Sus scrofa A0A287A4Q2 Uncharacterized protein

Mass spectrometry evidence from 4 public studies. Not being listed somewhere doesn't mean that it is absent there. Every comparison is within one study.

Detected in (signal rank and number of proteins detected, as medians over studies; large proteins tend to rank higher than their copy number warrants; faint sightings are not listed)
* anterior pituitary cells — #74 of 6400 (1 study)
* lung — #140 of 6100 (1 study)
* liver — #1000 of 1900 (1 study)
* pancreas — #2900 of 6000 (1 study)